Bordetella pertussis dksA (RNA polymerase-binding transcription factor DksA)

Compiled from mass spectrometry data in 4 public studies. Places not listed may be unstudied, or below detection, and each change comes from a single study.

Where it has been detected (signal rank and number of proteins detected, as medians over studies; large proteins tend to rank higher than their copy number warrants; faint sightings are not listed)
cultured cells — no. 200 of 1500 (4 studies, 55 to 570)

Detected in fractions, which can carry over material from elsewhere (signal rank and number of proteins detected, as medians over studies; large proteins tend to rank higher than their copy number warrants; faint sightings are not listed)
cultured cells, culture medium — no. 150 of 710 (1 study)

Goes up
Bordetella pertussis Tohama I cultured in Steiner-Scholte medium | hfq deletion vs wild type, both in iron-replete medium | 2.3× (n=4)
Bordetella pertussis Tohama I cultured in Steiner-Scholte medium | iron-depleted vs iron-replete medium, wild type | 1.8× (n=4)

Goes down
Bordetella pertussis Tohama I cultured in Steiner-Scholte medium | hfq deletion vs wild type, both in iron-depleted medium | 2.6× (n=4)
Bordetella pertussis Tohama I cultured in Steiner-Scholte medium | iron-depleted vs iron-replete medium, hfq mutant | 3.3× (n=4)